# Homo sapiens Gamma-sarcoglycan (SGCG)

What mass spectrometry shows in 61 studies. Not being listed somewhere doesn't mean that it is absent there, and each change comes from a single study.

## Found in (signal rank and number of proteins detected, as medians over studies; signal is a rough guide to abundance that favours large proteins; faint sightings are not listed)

interventricular septum	no. 400 of 5400 (1 study)
right atrial appendage	no. 350 of 3900 (1 study)
muscle-tendon tissue	no. 380 of 3000 (1 study)
heart	no. 540 of 3500 (4 studies, 390 to 1100)
right ventricle myocardium	no. 480 of 2600 (1 study)
type 1 skeletal muscle fibers	no. 420 of 1900 (1 study)
thoracic aorta	no. 840 of 6800 (1 study)
left ventricle	no. 780 of 5000 (5 studies, 600 to 820)
heart left ventricle	no. 620 of 3100 (5 studies, 520 to 1300)
myocardium	no. 610 of 2800 (1 study)
type 2 skeletal muscle fibers	no. 500 of 1900 (1 study)
left atrium	no. 940 of 5300 (1 study)
right atrium	no. 990 of 5200 (2 studies, 800 to 1200)
skeletal muscle	no. 660 of 2000 (16 studies, middle half 590 to 780)
occipital artery	no. 1000 of 4200 (1 study)
soleus muscle	no. 1200 of 4700 (2 studies, 550 to 1800)
skeletal muscle fibers	no. 830 of 2300 (6 studies, 510 to 1300)
myotubes	no. 940 of 2500 (1 study)
left ventricle myocardium	no. 1000 of 2700 (2 studies, 400 to 1700)
left atrial appendage	no. 1000 of 2200 (1 study)
subcutaneous adipose tissue	no. 1900 of 3900 (3 studies, 1400 to 2200)
temporal artery	no. 2300 of 4200 (1 study)
skin fibroblasts	no. 3300 of 5000 (2 studies, 2600 to 3900)
dermal fibroblasts	no. 3900 of 5900 (1 study)
midbrain organoids	no. 4300 of 6300 (1 study)

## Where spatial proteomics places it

plasma membrane	SGBS adipocytes

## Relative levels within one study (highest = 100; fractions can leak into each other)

adipocytes 100, white adipose tissue 91, stromal vascular fraction 22

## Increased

differentiation day 1 (24 h) vs proliferating myoblasts (day -1) — immortalized human KM155C25 skeletal muscle satellite cells — 1.4x (n=3)
differentiation day 2 (48 h) vs proliferating myoblasts (day -1) — immortalized human KM155C25 skeletal muscle satellite cells — 1.8x (n=3)
differentiation day 3 (72 h) vs proliferating myoblasts (day -1) — immortalized human KM155C25 skeletal muscle satellite cells — 4.8x (n=3)
differentiation day 4 (96 h) vs proliferating myoblasts (day -1) — immortalized human KM155C25 skeletal muscle satellite cells — 8.1x (n=3)
IGF1 supplementation vs none, day 5 of differentiation — primary human myotubes differentiated in culture from skeletal muscle myoblasts in serum-free medium — 1.9x (n=4)
IGF1 supplementation vs none, day 10 of differentiation — primary human myotubes differentiated in culture from skeletal muscle myoblasts in serum-free medium — 1.6x (n=4)
day 10 vs day 1 of differentiation, without IGF1 — primary human myotubes differentiated in culture from skeletal muscle myoblasts in serum-free medium — 4.8x (n=4)
day 10 vs day 1 of differentiation, with IGF1 — primary human myotubes differentiated in culture from skeletal muscle myoblasts in serum-free medium — 9.1x (n=4)
10 µM TBBPA vs DMSO (8 days) — in vitro differentiated human SGBS adipocytes — 1.7x (n=4)

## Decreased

adrenocortical tumour vs normal adrenal tissue — adrenal gland tissue from children — 4.7x (n=32)
lung tumor vs normal tumor-adjacent tissue — lung tissue of non-small cell lung cancer patients — 2.1x (n=25)
large cell carcinoma vs adenocarcinoma — early-stage non-small cell lung cancer tumours — 1.7x (n=22)
HFrEF with right ventricular dysfunction vs non-failing donor hearts — right ventricular myocardium of human hearts — 1.6x (n=10)
10 µM TCBPS vs DMSO (8 days) — in vitro differentiated human SGBS adipocytes — 1.9x (n=4)

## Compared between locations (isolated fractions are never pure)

primary adipocytes vs stromal vascular fraction — Homo sapiens — 4.4x higher (n=7)
visceral vs subcutaneous adipose tissue — Homo sapiens — 2.2x lower (n=32)
whole adipose tissue vs stromal vascular fraction — Homo sapiens — 4.2x higher (n=7)